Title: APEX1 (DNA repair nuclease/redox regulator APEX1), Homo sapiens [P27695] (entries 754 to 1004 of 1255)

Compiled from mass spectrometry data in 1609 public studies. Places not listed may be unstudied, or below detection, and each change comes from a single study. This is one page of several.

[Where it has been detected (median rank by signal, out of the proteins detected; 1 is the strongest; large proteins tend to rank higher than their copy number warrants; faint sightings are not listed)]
cerebral cortex [no. 1100 of 5500 (5 studies, 170 to 2600)]
HFFF-TERT fibroblasts (Homo sapiens with Human betaherpesvirus 5) [no. 1300 of 7000 (2 studies, 1000 to 1500)]
HFF-1 cells (Homo sapiens with Human betaherpesvirus 5) [no. 1100 of 5100 (1 study)]
H1688 cells [no. 720 of 2200 (1 study)]
CHME3 cells [no. 960 of 3800 (1 study)]
skeletal muscle myotubes [no. 910 of 3400 (2 studies, 890 to 930)]
right ventricle myocardium [no. 800 of 2600 (1 study)]
thyroid [no. 700 of 1900 (3 studies, 440 to 890)]
HepaRG cells [no. 740 of 2200 (3 studies, 640 to 760)]
epithelium overlying fibroblastic foci [no. 800 of 2500 (1 study)]
SNU-387 cells [no. 1300 of 6300 (2 studies, 880 to 1600)]
fibroblastic foci [no. 710 of 2000 (2 studies, 620 to 800)]
NCI-H1650 cells [no. 920 of 3300 (1 study)]
colon goblet cells [no. 1300 of 6800 (1 study)]
esophageal epithelium [no. 800 of 2500 (1 study)]
perirhinal cortex [no. 1100 of 4900 (1 study)]
primary hepatocytes [no. 1100 of 4900 (3 studies, 830 to 1200)]
brainstem [no. 1000 of 4000 (1 study)]
kidney tubules [no. 1100 of 5000 (1 study)]
entorhinal cortex [no. 1100 of 4800 (1 study)]
glomerulus [no. 700 of 1800 (4 studies, 330 to 920)]
MD55A3 cells [no. 1400 of 7700 (1 study)]
aortic smooth muscle cells [no. 1200 of 5300 (1 study)]
duodenum [no. 600 of 1300 (2 studies, 470 to 730)]
menstrual blood-derived mesenchymal stem cells [no. 590 of 1300 (1 study)]
LM2 cells [no. 1400 of 7400 (1 study)]
dentate gyrus [no. 1200 of 4900 (1 study)]
terminal ileum [no. 650 of 1500 (1 study)]
SiHa cells (Homo sapiens with Human papillomavirus type 16) [no. 1000 of 3900 (1 study)]
stratum corneum [no. 990 of 3500 (1 study)]
urothelial tumoroids [no. 1000 of 3800 (1 study)]
cervical squamous cell carcinoma cells [no. 1300 of 6300 (1 study)]
breast cell lines [no. 810 of 2300 (1 study)]
gastric tumor tissue [no. 650 of 1500 (1 study)]
alveolar type 2 epithelial cells [no. 860 of 2600 (1 study)]
bile duct [no. 890 of 2800 (2 studies, 590 to 1200)]
glioblastoma stem cells [no. 920 of 2900 (2 studies, 300 to 1500)]
fibroblasts (Homo sapiens with Murine respirovirus) [no. 1500 of 7300 (1 study)]
gingiva [no. 650 of 1400 (1 study)]
wound fluid [no. 470 of 750 (1 study)]
premotor cortex [no. 1100 of 3700 (1 study)]
bile [no. 780 of 2000 (2 studies, 570 to 990)]
decidua [no. 760 of 1900 (1 study)]
EGI-1 cells [no. 1300 of 5800 (1 study)]
CA1 region of hippocampus [no. 1300 of 5300 (1 study)]
cerebellar cortex [no. 600 of 1100 (2 studies, 320 to 860)]
femoral artery [no. 1100 of 3600 (1 study)]
small airway [no. 910 of 2600 (1 study)]
thrombus [no. 850 of 2300 (1 study)]
leukocytes [no. 530 of 880 (1 study)]
spinal cord [no. 510 of 820 (1 study)]
mesangial cells [no. 1500 of 6800 (1 study)]
3D intestinal model (Homo sapiens with Entamoeba histolytica) [no. 640 of 1200 (1 study)]
left atrium [no. 1300 of 5300 (1 study)]
appendix [no. 820 of 2000 (1 study)]
carotid artery [no. 860 of 2200 (1 study)]
MDA-MB-435 cells [no. 830 of 2000 (1 study)]
follicular fluid [no. 580 of 980 (1 study)]
hippocampus [no. 1200 of 4200 (3 studies, 950 to 1600)]
WI-38 cells [no. 950 of 2500 (1 study)]
colon submucosa/wall [no. 1000 of 3000 (1 study)]
right atrium [no. 1400 of 5200 (2 studies, 1100 to 1700)]
proximal tubular epithelial cells [no. 1500 of 6400 (1 study)]
tear fluid [no. 1000 of 2700 (4 studies, 850 to 1200)]
visceral adipose tissue [no. 930 of 2300 (3 studies, 530 to 1200)]
sputum [no. 730 of 1400 (4 studies, 270 to 970)]
pancreatic tumor stroma [no. 860 of 1900 (1 study)]
placental villi [no. 1100 of 3200 (1 study)]
HCC38 cells [no. 610 of 960 (1 study)]
small intestine epithelium [no. 590 of 890 (1 study)]
OCI-Ly1 cells [no. 1800 of 7900 (1 study)]
lung alveoli [no. 820 of 1700 (1 study)]
C-33 A cells [no. 740 of 1400 (1 study)]
heart [no. 1000 of 2800 (5 studies, 1000 to 1600)]
liver spheroids [no. 1600 of 5900 (1 study)]
urothelial cells (Homo sapiens with BK polyomavirus) [no. 1800 of 7500 (1 study)]
urothelial cells [no. 1800 of 7500 (1 study)]
mature scar [no. 770 of 1400 (1 study)]
nasal secretions [no. 760 of 1400 (1 study)]
iPSC-derived cardioids [no. 1400 of 4600 (1 study)]
chorionic villi [no. 810 of 1500 (1 study)]
IMR-90 cells [no. 1800 of 7500 (1 study)]
left ventricle [no. 1500 of 5000 (5 studies, 890 to 2100)]
right atrial appendage [no. 1300 of 3900 (1 study)]
sural nerve [no. 640 of 920 (1 study)]
skull [no. 1500 of 5100 (1 study)]
tear fluid and conjunctival cells [no. 710 of 1100 (1 study)]
anus [no. 1100 of 2600 (1 study)]
RMG-1 cells [no. 1100 of 2500 (1 study)]
pelvis bone marrow [no. 1600 of 5500 (1 study)]
placental villi (Homo sapiens with Zika virus) [no. 1300 of 3200 (1 study)]
tubulointerstitium [no. 810 of 1300 (1 study)]
ileal surface epithelium [no. 740 of 1100 (1 study)]
carotid atherosclerotic plaque [no. 1300 of 3000 (2 studies, 540 to 2000)]
skeletal muscle [no. 1200 of 3000 (9 studies, middle half 1100 to 1600)]
subcutaneous adipose tissue [no. 1300 of 3100 (4 studies, 800 to 1500)]
interventricular septum [no. 1700 of 5400 (1 study)]
LN-18 cells [no. 1100 of 2300 (1 study)]
vertebra bone marrow [no. 1700 of 5400 (1 study)]
2-cell embryo [no. 1900 of 6100 (1 study)]
urothelial tumor cells [no. 1500 of 3700 (1 study)]
ocular surface [no. 970 of 1600 (1 study)]
HFF cells infected with parasites (Toxoplasma gondii with Homo sapiens) [no. 1500 of 4000 (1 study)]
left ventricle myocardium [no. 1300 of 2700 (2 studies, 850 to 1700)]
skull bone marrow [no. 1600 of 4300 (1 study)]
PEO1 cells [no. 2000 of 6300 (1 study)]
substantia nigra [no. 1900 of 5200 (1 study)]
outer annulus fibrosus [no. 1000 of 1500 (1 study)]
Purkinje cells [no. 1600 of 3400 (1 study)]
meninges [no. 1400 of 2800 (2 studies, 910 to 2000)]
pleura [no. 2100 of 5500 (1 study)]
muscle-tendon tissue [no. 1500 of 3000 (1 study)]
trophectoderm stem cells [no. 1600 of 3000 (1 study)]
skeletal muscle fibers [no. 1400 of 2400 (3 studies, 1200 to 1700)]
white matter [no. 1700 of 3600 (3 studies, 1400 to 1900)]
prefrontal cortex [no. 2100 of 5100 (2 studies, 920 to 3200)]
testis [no. 1800 of 3900 (2 studies, 850 to 2800)]
intestine [no. 1400 of 2400 (2 studies, 1100 to 1800)]
parietal cortex [no. 1800 of 3700 (1 study)]
nasal mucosa [no. 1900 of 4000 (1 study)]
left atrial appendage [no. 1400 of 2200 (1 study)]
frontal cortex [no. 1900 of 3700 (5 studies, 720 to 2800)]
temporal artery [no. 2000 of 4200 (1 study)]
myocardium [no. 1700 of 2800 (1 study)]
blood [no. 1900 of 3400 (1 study)]
synovial membrane [no. 2800 of 7000 (1 study)]
medulla oblongata [no. 1800 of 2900 (1 study)]
K029A cells [no. 2800 of 6600 (1 study)]
intracellular in epithelial cells (Pseudomonas aeruginosa with Homo sapiens) [no. 2300 of 4200 (1 study)]
occipital artery [no. 2400 of 4200 (1 study)]
occipital cortex [no. 2300 of 3800 (1 study)]
temporal lobe [no. 2300 of 3800 (1 study)]
sensorimotor cortex [no. 2200 of 3200 (1 study)]
germinal vesicle oocytes [no. 3000 of 6000 (1 study)]
middle temporal gyrus [no. 2200 of 3200 (1 study)]
N/TERT-1 keratinocytes [no. 3300 of 6900 (1 study)]
sperm [no. 3300 of 6800 (2 studies, 2800 to 3900)]
temporal cortex [no. 3400 of 5300 (1 study)]
Flp-In T-REx 293 cells [no. 5000 of 8300 (1 study)]

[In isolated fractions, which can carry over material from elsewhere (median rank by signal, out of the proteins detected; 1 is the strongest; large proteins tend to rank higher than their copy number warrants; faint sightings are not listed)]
HL-60 cells, nucleus [no. 29 of 1900 (1 study)]
placenta, culture medium [no. 15 of 360 (1 study)]
MDA-MB-231 cells, mitochondria [no. 53 of 2100 (1 study)]
RPE1 cells, DNA-protein cross-links [no. 58 of 2200 (1 study)]
HCT116 cells, nucleoli [no. 53 of 970 (1 study)]
naive pluripotent stem cells, chromatin [no. 130 of 5600 (1 study)]
retina, extracellular vesicles [no. 64 of 1300 (1 study)]
MCF-12F cells, mitochondria [no. 82 of 2100 (1 study)]
U2OS cells, nucleus [no. 100 of 3100 (1 study)]
HD-MB03 cells, nucleus [no. 92 of 2200 (1 study)]
BEAS-2B cells, nucleus [no. 120 of 3600 (1 study)]
T47D cells, mitochondria [no. 96 of 2100 (1 study)]
RKO cells, culture medium [no. 120 of 2200 (1 study)]
Capan-2 cells, culture medium [no. 59 of 560 (1 study)]
pancreatic ductal adenocarcinoma cells, secretome [no. 140 of 3100 (1 study)]
pancreatic cancer stem cells, culture medium [no. 96 of 1400 (1 study)]
KBM-7 cells, chromatin [no. 170 of 3200 (1 study)]
OE21 cells, culture medium [no. 110 of 1200 (1 study)]
MDS-L cells, nucleus [no. 160 of 2400 (1 study)]
glioblastoma cells, culture medium [no. 160 of 2300 (2 studies, 91 to 230)]
LNCaP cells, extracellular vesicles [no. 210 of 3800 (1 study)]
kidney organoids, cellular fraction [no. 230 of 4100 (1 study)]
Expi293F cells, extracellular vesicles [no. 200 of 2900 (1 study)]
HepG2 cells, culture medium [no. 120 of 1100 (1 study)]
pancreatic cancer cells, culture medium [no. 140 of 1300 (1 study)]
pancreatic cancer cell lines, nucleus [no. 200 of 2800 (1 study)]
MDA-MB-231 cells, nucleus [no. 260 of 4600 (1 study)]
HaCaT cells, culture medium [no. 130 of 1100 (3 studies, 72 to 360)]
neuroblastoma tumoroids, culture medium [no. 140 of 1200 (1 study)]
LoVo cells, culture medium [no. 180 of 2100 (1 study)]
SiHa cells, cytoplasm [no. 180 of 2200 (1 study)]
THP-1 cells, culture medium [no. 180 of 2000 (1 study)]
HEK293 cells, soluble fraction [no. 270 of 4300 (1 study)]
H1975 cells, culture medium [no. 140 of 1200 (1 study)]
fibroblasts, nucleus (Homo sapiens with Murine respirovirus) [no. 340 of 6600 (1 study)]
HEK293F cells, sucrose cushion pellet [no. 190 of 2000 (1 study)]
pancreatic cells, culture medium [no. 83 of 370 (1 study)]
SU-DHL-5 cells, chromatin [no. 250 of 3400 (1 study)]
lung cancer cell lines, culture medium [no. 280 of 4100 (1 study)]
LS1034 cells, culture medium [no. 330 of 5700 (1 study)]
brain microvascular endothelial cells, extracellular vesicles [no. 240 of 2900 (1 study)]
MCF7 cells, membrane and organelle fraction [no. 190 of 1800 (1 study)]
MCF-7 cells, culture medium [no. 110 of 580 (1 study)]
HEK293 cells, nucleoplasm [no. 280 of 3700 (2 studies, 150 to 400)]
U2OS cells, mitochondria [no. 210 of 2100 (1 study)]
MDA-MB-231 cells, sheddome supernatant [no. 210 of 2100 (1 study)]
3D bone model, culture medium [no. 220 of 2300 (1 study)]
JEG-3 cells, extracellular vesicles (Homo sapiens with Zika virus) [no. 190 of 1600 (1 study)]
iPSC-derived cortical neurons, insoluble fraction [no. 270 of 3200 (1 study)]
MEG-01 cells, secretome [no. 230 of 2300 (1 study)]
HAP1 cells, nucleus [no. 230 of 2400 (1 study)]
coronary artery endothelial cells, nucleus [no. 160 of 1200 (1 study)]
fibroblasts, nucleus [no. 390 of 6600 (1 study)]
SW480 cells, culture medium [no. 290 of 3700 (2 studies, 170 to 420)]
induced pluripotent stem cells, culture medium [no. 190 of 1600 (1 study)]
THP-1 macrophages, culture medium [no. 170 of 1200 (3 studies, 140 to 210)]
HEK293 cells, Sarkosyl-soluble fraction [no. 300 of 3300 (1 study)]
U937 cells, culture medium [no. 240 of 2100 (1 study)]
HCT116 cells, culture medium [no. 250 of 2400 (2 studies, 200 to 310)]
A549 cells, culture medium [no. 280 of 2900 (2 studies, 200 to 370)]
HS-5 cells, culture medium [no. 240 of 1900 (1 study)]
iPSC-derived cardiac fibroblast matrix, decellularized extracellular matrix [no. 410 of 5700 (1 study)]
BEAS-2B cells, cytoplasm [no. 340 of 3800 (1 study)]
breast cancer cell lines, culture medium [no. 210 of 1500 (1 study)]
circulating angiogenic cells, culture medium [no. 180 of 1100 (1 study)]
HCT116 cells, nucleus [no. 330 of 3500 (3 studies, 190 to 380)]
glioblastoma cells, mitochondria-associated membranes [no. 480 of 7500 (1 study)]
MHCCLM3 cells, extracellular vesicles [no. 220 of 1500 (1 study)]
Caco-2 cells, culture medium [no. 260 of 2100 (2 studies, 150 to 360)]
Huh7 cells, culture medium [no. 210 of 1400 (1 study)]
endometrial stromal cells, culture medium [no. 140 of 620 (1 study)]
brain microvascular endothelial cells, culture medium [no. 240 of 1700 (1 study)]
C-33 A cells, cytoplasm [no. 280 of 2300 (1 study)]
MDA-MB-468 cells, culture medium [no. 290 of 2400 (1 study)]
fetal cortex cerebroids, cellular CHAPS-soluble fraction [no. 310 of 2700 (1 study)]
NGP cells, plasma membrane [no. 440 of 5500 (1 study)]
JEG-3 cells, extracellular vesicles [no. 240 of 1600 (1 study)]
HEK293F cells, cytoplasm [no. 460 of 5700 (1 study)]
LN-308 cells, culture medium [no. 200 of 1100 (1 study)]
MDA-MB-231 cells, cytosol [no. 400 of 4200 (1 study)]
PC-3 cells, extracellular vesicles [no. 370 of 3600 (1 study)]
MDA-MB-231 cells, culture medium [no. 320 of 2700 (3 studies, 260 to 500)]
lung, soluble fraction [no. 300 of 2300 (1 study)]
HNSCC cell lines, culture medium [no. 340 of 3000 (1 study)]
Huh7 cells, polysomes (Homo sapiens with Poliovirus) [no. 200 of 990 (1 study)]
neutrophils, cytosol [no. 240 of 1500 (1 study)]
H522 cells, culture medium [no. 220 of 1300 (1 study)]
iPSC-derived cardiomyocytes, culture medium [no. 250 of 1500 (1 study)]
HL-60 cells, SMA-resistant membranes [no. 240 of 1400 (1 study)]
fibroblasts, culture medium [no. 270 of 1700 (1 study)]
H3255 cells, culture medium [no. 190 of 840 (1 study)]
A431 cells, culture medium [no. 220 of 1100 (1 study)]
endothelial cell-pericyte junctions, cell-cell junctions [no. 170 of 630 (1 study)]
foreskin fibroblasts, cytoplasm [no. 510 of 5900 (1 study)]
NCCIT cells, membranes [no. 400 of 3400 (1 study)]
Man-13 embryonic stem cells, culture medium [no. 330 of 2300 (1 study)]
colorectal cancer cell lines, culture medium [no. 440 of 4100 (1 study)]
BJAB cells, cell surface [no. 210 of 940 (1 study)]
HEK293F cells, cytosol [no. 380 of 2900 (1 study)]
neutrophils, neutrophil extracellular traps [no. 180 of 640 (1 study)]
HEK293 cells, culture medium [no. 310 of 1900 (2 studies, 250 to 360)]
H2228 cells, culture medium [no. 260 of 1300 (1 study)]
HUVEC, culture medium [no. 400 of 3100 (1 study)]
MHCC97L cells, extracellular vesicles [no. 280 of 1500 (1 study)]
HPDE cells, culture medium [no. 320 of 2000 (1 study)]
engineered vascular tissue, ECM-enriched extract (guanidine) [no. 660 of 7800 (1 study)]
prostate cancer cells, culture medium [no. 450 of 3600 (2 studies, 250 to 640)]
pancreatic cancer cell lines, cell surface [no. 440 of 3600 (1 study)]
H1703 cells, culture medium [no. 250 of 1100 (1 study)]
SK-BR-3 cells, membranes [no. 370 of 2500 (1 study)]
engineered vascular tissue, soluble extract [no. 680 of 8100 (1 study)]
adipose-derived mesenchymal stromal cells, culture medium [no. 460 of 3700 (2 studies, 220 to 710)]